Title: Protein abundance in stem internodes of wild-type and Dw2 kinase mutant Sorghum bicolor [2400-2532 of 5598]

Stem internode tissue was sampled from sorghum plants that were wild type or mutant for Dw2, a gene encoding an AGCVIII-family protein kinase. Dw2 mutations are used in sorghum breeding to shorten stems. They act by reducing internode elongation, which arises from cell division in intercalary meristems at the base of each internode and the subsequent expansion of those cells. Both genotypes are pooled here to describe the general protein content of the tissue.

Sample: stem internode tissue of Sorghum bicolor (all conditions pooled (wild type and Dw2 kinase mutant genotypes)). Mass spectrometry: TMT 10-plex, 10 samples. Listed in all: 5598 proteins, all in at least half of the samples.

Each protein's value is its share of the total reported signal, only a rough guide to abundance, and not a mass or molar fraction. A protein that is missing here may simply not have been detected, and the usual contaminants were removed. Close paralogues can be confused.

2400. Sobic.002G306600.2 – Arabidopsis Proteasome component (PCI) domain protein Rice proteasome subunit, putative, expressed [86 ppm]
2401. Sobic.004G182900.1 – Arabidopsis alfin-like 3 Rice PHD finger protein, putative, expressed [86 ppm]
2402. Sobic.002G068100.3 – Arabidopsis DDT domain superfamily Rice aminoacyl-tRNA synthetase, putative, expressed [86 ppm]
2403. Sobic.001G242800.1 – Arabidopsis NAD(P)-linked oxidoreductase superfamily protein Rice oxidoreductase, aldo/keto reductase family protein, putative, expressed [86 ppm]
2404. Sobic.006G049700.1 – Arabidopsis Sterile alpha motif (SAM) domain-containing protein Rice SAM domain family protein, expressed [86 ppm]
2405. Sobic.003G298700.1 – Arabidopsis Rice expressed protein [86 ppm]
2406. Sobic.003G355500.1 – Arabidopsis NAD(P)-linked oxidoreductase superfamily protein Rice oxidoreductase, aldo/keto reductase family protein, putative, expressed [86 ppm]
2407. Sobic.005G228900.1 – Arabidopsis O-Glycosyl hydrolases family 17 protein Rice glucan endo-1,3-beta-glucosidase precursor, putative, expressed [86 ppm]
2408. Sobic.003G258800.1 – Arabidopsis NADH-dependent glutamate synthase 1 Rice glutamate synthase, chloroplast precursor, putative, expressed [86 ppm]
2409. Sobic.006G035350.1 – Arabidopsis mitochondrial ribosomal protein S4 Rice [86 ppm]
2410. Sobic.003G428200.1 – Arabidopsis Rice MEMO1, putative, expressed [86 ppm]
2411. Sobic.008G017700.1 – Arabidopsis KOW domain-containing protein Rice ribosomal protein L24, putative, expressed [86 ppm]
2412. Sobic.007G184400.1 – Arabidopsis Ribosomal protein L30/L7 family protein Rice 60S ribosomal protein L7, putative, expressed [86 ppm]
2413. Sobic.001G179400.1 – Arabidopsis xyloglucan endotransglucosylase/hydrolase 9 Rice glycosyl hydrolases family 16 protein, protein, expressed [86 ppm]
2414. Sobic.007G011400.2 – Arabidopsis RING/U-box superfamily protein with ARM repeat domain Rice armadillo/beta-catenin repeat family protein, putative, expressed [86 ppm]
2415. Sobic.010G241100.1 – Arabidopsis Pathogenesis-related thaumatin superfamily protein Rice thaumatin family domain containing protein, expressed [85 ppm]
2416. Sobic.001G347500.1 – Arabidopsis Rice expressed protein [85 ppm]
2417. Sobic.009G245800.1 – Arabidopsis Kinase-related protein of unknown function (DUF1296) Rice protein of unknown function DUF1296 domain containing protein, expressed [85 ppm]
2418. Sobic.006G004500.1 – Arabidopsis arginase Rice arginase, putative, expressed [85 ppm]
2419. Sobic.004G208500.1 – Arabidopsis Eukaryotic translation initiation factor eIF2A family protein Rice eukaryotic translation initiation factor 2A, putative, expressed [85 ppm]
2420. Sobic.009G167900.1 – Arabidopsis calcium-dependent protein kinase 13 Rice CAMK_CAMK_like.29 - CAMK includes calcium/calmodulin depedent protein kinases, expressed [85 ppm]
2421. Sobic.003G139800.2 – Arabidopsis Protein kinase superfamily protein Rice protein kinase, putative, expressed [85 ppm]
2422. Sobic.005G004500.2 – Arabidopsis ferritin 4 Rice ferritin-1, chloroplast precursor, putative, expressed [85 ppm]
2423. Sobic.001G237700.1 – Arabidopsis Splicing factor, CC1-like Rice transposon protein, putative, CACTA, En/Spm sub-class, expressed [85 ppm]
2424. Sobic.003G007300.3 – Arabidopsis Predicted eukaryotic LigT Rice KH domain containing protein, putative, expressed [85 ppm]
2425. Sobic.003G148800.2 – Arabidopsis 2-oxoacid dehydrogenases acyltransferase family protein Rice 2-oxo acid dehydrogenases acyltransferase domain containing protein, expressed [85 ppm]
2426. Sobic.003G420100.1 – Arabidopsis RNA-binding protein-defense related 1 Rice RNA recognition motif containing protein, putative, expressed [84 ppm]
2427. Sobic.002G308500.2 – Arabidopsis peptide-N-glycanase 1 Rice peptide-Nasparagine amidase, putative, expressed [84 ppm]
2428. Sobic.009G227600.1 – Arabidopsis Eukaryotic aspartyl protease family protein Rice aspartyl protease family protein, putative, expressed [84 ppm]
2429. Sobic.004G065100.2 – Arabidopsis RNA recognition motif (RRM)-containing protein Rice RNA recognition motif, putative, expressed [84 ppm]
2430. Sobic.004G341700.2 – Arabidopsis LEUNIG_homolog Rice transcriptional corepressor LEUNIG, putative, expressed [84 ppm]
2431. Sobic.006G251000.1 [84 ppm]
2432. Sobic.001G070700.1 – Arabidopsis Rice expressed protein [84 ppm]
2433. Sobic.001G142100.1 – Arabidopsis GTP binding protein beta 1 Rice WD domain, G-beta repeat domain containing protein, expressed [84 ppm]
2434. Sobic.004G248900.1 – Arabidopsis Ribosomal protein L17 family protein Rice 50S ribosomal protein L17, putative, expressed [84 ppm]
2435. Sobic.004G093700.1 – Arabidopsis tetraspanin2 Rice tetraspanin family protein, putative, expressed [84 ppm]
2436. Sobic.001G360200.1 – Arabidopsis novel plant snare 13 Rice novel plant SNARE 11, putative, expressed [84 ppm]
2437. Sobic.003G200600.1 – Arabidopsis Cystathionine beta-synthase (CBS) protein Rice CBS domain containing membrane protein, putative, expressed [84 ppm]
2438. Sobic.007G094400.1 – Arabidopsis Protein of unknown function (DUF1218) Rice fiber protein Fb34, putative, expressed [84 ppm]
2439. Sobic.004G257300.1 – Arabidopsis LORELEI-LIKE-GPI-ANCHORED PROTEIN 1 Rice GPI-anchored protein, putative, expressed [84 ppm]
2440. Sobic.004G152800.1 – Arabidopsis NAD(P)-binding Rossmann-fold superfamily protein Rice 3-oxoacyl-reductase, chloroplast precursor, putative, expressed [83 ppm]
2441. Sobic.001G280900.2 – Arabidopsis Rice expressed protein [83 ppm]
2442. Sobic.009G228500.1 – Arabidopsis Ribosomal protein L1p/L10e family Rice 60S ribosomal protein-related, putative, expressed [83 ppm]
2443. Sobic.001G043800.1 – Arabidopsis Protein phosphatase 2C family protein Rice stage II sporulation protein E, putative, expressed [83 ppm]
2444. Sobic.010G073800.1 – Arabidopsis Rice cupin superfamily protein, putative, expressed [83 ppm]
2445. Sobic.005G120700.1 – Arabidopsis SUMO-activating enzyme 1A Rice ThiF family domain containing protein, putative, expressed [83 ppm]
2446. Sobic.001G277000.1 – Arabidopsis Peroxidase superfamily protein Rice peroxidase precursor, putative, expressed [83 ppm]
2447. Sobic.001G379700.1 – Arabidopsis Uroporphyrinogen decarboxylase Rice uroporphyrinogen decarboxylase, putative, expressed [83 ppm]
2448. Sobic.007G002800.1 – Arabidopsis PLC-like phosphodiesterases superfamily protein Rice phospholipase C, putative, expressed [83 ppm]
2449. Sobic.010G272800.1 – Arabidopsis FtsH extracellular protease family Rice OsFtsH1 FtsH protease, homologue of AtFtsH1/5, expressed [83 ppm]
2450. Sobic.002G252600.1 – Arabidopsis Protein of unknown function DUF106, transmembrane Rice pob, putative, expressed [83 ppm]
2451. Sobic.003G306600.1 – Arabidopsis Acetamidase/Formamidase family protein Rice acetamidase, putative, expressed [83 ppm]
2452. Sobic.008G132600.1 – Arabidopsis modifier of snc1 Rice expressed protein [83 ppm]
2453. Sobic.008G175100.1 – Arabidopsis Mitochondrial ribosomal protein L27 Rice expressed protein [83 ppm]
2454. Sobic.002G394800.1 – Arabidopsis SWIB/MDM2 domain superfamily protein Rice SWIB/MDM2 domain containing protein, expressed [83 ppm]
2455. Sobic.001G355000.1 – Arabidopsis HSP20-like chaperones superfamily protein Rice CS domain containing protein, putative, expressed [83 ppm]
2456. Sobic.002G299200.2 – Arabidopsis Stabilizer of iron transporter SufD / Polynucleotidyl transferase Rice retrotransposon protein, putative, unclassified, expressed [83 ppm]
2457. Sobic.010G253200.3 – Arabidopsis arabinose kinase Rice GHMP kinases ATP-binding protein, putative, expressed [83 ppm]
2458. Sobic.006G213400.2 – Arabidopsis AICARFT/IMPCHase bienzyme family protein Rice bifunctional purine biosynthesis protein purH, putative, expressed [83 ppm]
2459. Sobic.010G278300.1 – Arabidopsis Prolyl oligopeptidase family protein Rice OsPOP15 - Putative Prolyl Oligopeptidase homologue, expressed [82 ppm]
2460. Sobic.005G062200.1 – Arabidopsis transmembrane nine 1 Rice transmembrane 9 superfamily member, putative, expressed [82 ppm]
2461. Sobic.007G025400.1 – Arabidopsis glyceraldehyde-3-phosphate dehydrogenase C subunit 1 Rice glyceraldehyde-3-phosphate dehydrogenase, putative, expressed [82 ppm]
2462. Sobic.001G324800.1 – Arabidopsis Cystatin/monellin superfamily protein Rice cysteine proteinase inhibitor 8 precursor, putative, expressed [82 ppm]
2463. Sobic.003G397800.1 – Arabidopsis P-loop containing nucleoside triphosphate hydrolases superfamily protein Rice DEAD-box ATP-dependent RNA helicase 30, putative, expressed [82 ppm]
2464. Sobic.009G191200.1 – Arabidopsis Ribosomal protein S19 family protein Rice 40S ribosomal protein S15, putative, expressed [82 ppm]
2465. Sobic.007G018200.2 – Arabidopsis CTC-interacting domain 11 Rice RNA recognition motif containing protein, putative, expressed [82 ppm]
2466. Sobic.001G202500.1 – Arabidopsis membrane-associated progesterone binding protein 3 Rice cytochrome b5-like Heme/Steroid binding domain containing protein, expressed [82 ppm]
2467. Sobic.010G045600.1 – Arabidopsis D111/G-patch domain-containing protein Rice G-patch domain containing protein, expressed [82 ppm]
2468. Sobic.001G033300.1 – Arabidopsis expansin A4 Rice expansin precursor, putative, expressed [82 ppm]
2469. Sobic.001G102500.1 – Arabidopsis 4-hydroxy-3-methylbut-2-enyl diphosphate reductase Rice 4-hydroxy-3-methylbut-2-enyl diphosphate reductase, putative, expressed [82 ppm]
2470. Sobic.004G051700.1 – Arabidopsis OTU-like cysteine protease family protein Rice OTU-like cysteine protease family protein, putative, expressed [82 ppm]
2471. Sobic.010G103700.1 – Arabidopsis DNA polymerase alpha 2 Rice POLA2 - Putative DNA polymerase alpha complex subunit, expressed [81 ppm]
2472. Sobic.003G125900.1 – Arabidopsis DNA GYRASE B2 Rice DNA gyrase subunit B, chloroplast/mitochondrial precursor, putative, expressed [81 ppm]
2473. Sobic.005G095900.3 – Arabidopsis cysteine-rich RLK (RECEPTOR-like protein kinase) 8 Rice cysteine-rich receptor-like protein kinase 21 precursor, putative, expressed [81 ppm]
2474. Sobic.003G346000.6 – Arabidopsis IQ-domain 2 Rice IQ calmodulin-binding motif domain containing protein, expressed [81 ppm]
2475. Sobic.003G426800.1 – Arabidopsis Essential protein Yae1, N-terminal Rice expressed protein [81 ppm]
2476. Sobic.002G281500.2 – Arabidopsis Rice expressed protein [81 ppm]
2477. Sobic.009G003000.2 – Arabidopsis methionine S-methyltransferase Rice methionine S-methyltransferase, putative, expressed [81 ppm]
2478. Sobic.004G238600.1 – Arabidopsis starch synthase 2 Rice starch synthase, putative, expressed [81 ppm]
2479. Sobic.010G104400.1 – Arabidopsis plasmodesmata-located protein 7 Rice cysteine-rich repeat secretory protein precursor, putative, expressed [81 ppm]
2480. Sobic.003G386100.1 – Arabidopsis selenoprotein family protein Rice selenoprotein precursor, putative, expressed [81 ppm]
2481. Sobic.003G113200.1 – Arabidopsis HAD-superfamily hydrolase, subfamily IG, 5\-nucleotidase Rice 5-nucleotidase domain-containing protein, putative, expressed [81 ppm]
2482. Sobic.007G120500.1 – Arabidopsis vacuolar protein sorting 45 Rice Sec1 family transport protein, putative, expressed [81 ppm]
2483. Sobic.010G005500.1 – Arabidopsis ferredoxin-NADP(+)-oxidoreductase 2 Rice ferredoxin--NADP reductase, chloroplast precursor, putative, expressed [81 ppm]
2484. Sobic.006G177500.1 – Arabidopsis calcium-dependent protein kinase 29 Rice CAMK_CAMK_like.26 - CAMK includes calcium/calmodulin depedent protein kinases, expressed [81 ppm]
2485. Sobic.001G453300.1 – Arabidopsis ribosomal protein L15 Rice 50S ribosomal protein L15, chloroplast precursor, putative, expressed [81 ppm]
2486. Sobic.004G246100.2 – Arabidopsis Zn-dependent exopeptidases superfamily protein Rice nicalin, putative, expressed [81 ppm]
2487. Sobic.006G065200.1 – Arabidopsis Mitochondrial import inner membrane translocase subunit Tim17/Tim22/Tim23 family protein Rice SAM domain family protein, expressed [81 ppm]
2488. Sobic.001G220900.2 – Arabidopsis non-intrinsic ABC protein 4 Rice adaptin ear-binding coat-associated protein 2, putative, expressed [81 ppm]
2489. Sobic.002G367800.1 – Arabidopsis Pentatricopeptide repeat (PPR) superfamily protein Rice PPR repeat domain containing protein, putative, expressed [81 ppm]
2490. Sobic.005G028400.1 – Arabidopsis autoinhibited Ca2+-ATPase 11 Rice calcium-transporting ATPase, plasma membrane-type, putative, expressed [81 ppm]
2491. Sobic.008G110200.1 [81 ppm]
2492. Sobic.001G067100.1 – Arabidopsis root FNR 2 Rice ferredoxin--NADP reductase, chloroplast precursor, putative, expressed [80 ppm]
2493. Sobic.002G045800.1 – Arabidopsis O-Glycosyl hydrolases family 17 protein Rice glucan endo-1,3-beta-glucosidase precursor, putative, expressed [80 ppm]
2494. Sobic.005G000800.1 – Arabidopsis tonneau 1b (TON1b) Rice FGFR1 oncogene partner, putative, expressed [80 ppm]
2495. Sobic.010G250400.1 – Arabidopsis PA-domain containing subtilase family protein Rice OsSub52 - Putative Subtilisin homologue, expressed [80 ppm]
2496. Sobic.004G232800.1 – Arabidopsis Rice expressed protein [80 ppm]
2497. Sobic.006G192500.1 – Arabidopsis calmodulin-domain protein kinase 5 Rice CAMK_CAMK_like.27 - CAMK includes calcium/calmodulin depedent protein kinases, expressed [80 ppm]
2498. Sobic.003G107300.1 – Arabidopsis CCR-like Rice light-induced protein 1-like, putative, expressed [80 ppm]
2499. Sobic.007G168900.1 – Arabidopsis P-loop containing nucleoside triphosphate hydrolases superfamily protein Rice kinesin motor domain containing protein, putative, expressed [80 ppm]
2500. Sobic.003G122500.1 – Arabidopsis RNA-binding (RRM/RBD/RNP motifs) family protein Rice RNA binding protein, putative, expressed [80 ppm]
2501. Sobic.001G540100.3 [80 ppm]
2502. Sobic.006G278700.1 – Arabidopsis Tetratricopeptide repeat (TPR)-like superfamily protein Rice expressed protein [79 ppm]
2503. Sobic.004G353400.1 – Arabidopsis Leucine-rich repeat (LRR) family protein Rice leucine-rich repeat-containing protein 40, putative, expressed [79 ppm]
2504. Sobic.001G013500.1 – Arabidopsis RNA polymerase Rpb8 Rice DNA-directed RNA polymerases I, II, and III subunit RPABC3, putative, expressed [79 ppm]
2505. Sobic.005G084400.1 – Arabidopsis RNA-binding protein Rice la domain containing protein, expressed [79 ppm]
2506. Sobic.002G058700.4 – Arabidopsis RNA-binding (RRM/RBD/RNP motifs) family protein with retrovirus zinc finger-like domain Rice RNA recognition motif containing protein, expressed [79 ppm]
2507. Sobic.008G103900.1 – Arabidopsis glycine-rich RNA-binding protein 3 Rice glycine-rich RNA-binding protein 7, putative, expressed [79 ppm]
2508. Sobic.006G079900.2 – Arabidopsis COP9 signalosome, subunit CSN8 Rice COP9 signalosome complex subunit 8, putative, expressed [79 ppm]
2509. Sobic.001G017200.1 – Arabidopsis translocation protein-related Rice protein transporter, putative, expressed [79 ppm]
2510. Sobic.001G523800.2 – Arabidopsis tryptophan biosynthesis 1 Rice anthranilate phosphoribosyltransferase, chloroplast precursor, putative, expressed [79 ppm]
2511. Sobic.002G270700.1 – Arabidopsis RHOMBOID-like protein 3 Rice OsRhmbd16 - Putative Rhomboid homologue, expressed [79 ppm]
2512. Sobic.008G135500.1 – Arabidopsis Rice expressed protein [79 ppm]
2513. Sobic.001G175100.2 – Arabidopsis DEK domain-containing chromatin associated protein Rice DEK C terminal domain containing protein, expressed [79 ppm]
2514. Sobic.003G150900.1 – Arabidopsis Sec23/Sec24 protein transport family protein Rice protein transport protein-related, putative, expressed [78 ppm]
2515. Sobic.008G147300.4 – Arabidopsis autoinhibited Ca2+-ATPase 1 Rice calcium-transporting ATPase, plasma membrane-type, putative, expressed [78 ppm]
2516. Sobic.002G256000.1 – Arabidopsis Oxidoreductase, zinc-binding dehydrogenase family protein Rice dehydrogenase, putative, expressed [78 ppm]
2517. Sobic.003G347300.1 – Arabidopsis Ypt/Rab-GAP domain of gyp1p superfamily protein Rice TBC domain containing protein, expressed [78 ppm]
2518. Sobic.004G256700.1 – Arabidopsis Calcium-dependent ARF-type GTPase activating protein family Rice ZAC, putative, expressed [78 ppm]
2519. Sobic.009G216000.1 – Arabidopsis Mov34/MPN/PAD-1 family protein Rice mov34 family protein, putative, expressed [78 ppm]
2520. Sobic.010G044900.1 – Arabidopsis GDSL-like Lipase/Acylhydrolase superfamily protein Rice GDSL-like lipase/acylhydrolase, putative, expressed [78 ppm]
2521. Sobic.001G283600.3 – Arabidopsis synaptotagmin A Rice NTMC2Type1.2 protein, putative, expressed [78 ppm]
2522. Sobic.007G013400.2 – Arabidopsis ribosome recycling factor, chloroplast precursor Rice ribosome recycling factor, putative, expressed [78 ppm]
2523. Sobic.004G020700.1 – Arabidopsis arginine/serine-rich splicing factor 35 Rice RNA recognition motif containing protein, expressed [77 ppm]
2524. Sobic.007G132400.1 – Arabidopsis ALWAYS EARLY 4 Rice RNA recognition motif containing protein, putative, expressed [77 ppm]
2525. Sobic.010G022300.2 – Arabidopsis Lung seven transmembrane receptor family protein Rice lung seven transmembrane domain containing protein, putative, expressed [77 ppm]
2526. Sobic.008G127500.1 – Arabidopsis Late embryogenesis abundant protein (LEA) family protein Rice seed maturation protein PM27, putative, expressed [77 ppm]
2527. Sobic.008G030900.2 – Arabidopsis lipid transfer protein 1 Rice LTPL10 - Protease inhibitor/seed storage/LTP family protein precursor, expressed [77 ppm]
2528. Sobic.007G198100.1 – Arabidopsis Auxin-responsive family protein Rice membrane protein, putative, expressed [77 ppm]
2529. Sobic.001G235000.2 – Arabidopsis appr-1-p processing enzyme family protein Rice appr-1-p processing enzyme family protein, putative, expressed [77 ppm]
2530. Sobic.003G005900.1 – Arabidopsis elongation defective 1 protein / ELD1 protein Rice abscisic acid insensitive 8, putative, expressed [77 ppm]
2531. Sobic.004G105200.1 – Arabidopsis Peroxidase superfamily protein Rice peroxidase precursor, putative, expressed [77 ppm]
2532. Sobic.010G221600.3 – Arabidopsis HISTIDINE TRIAD NUCLEOTIDE-BINDING 2 Rice histidine triad family protein, putative, expressed [77 ppm]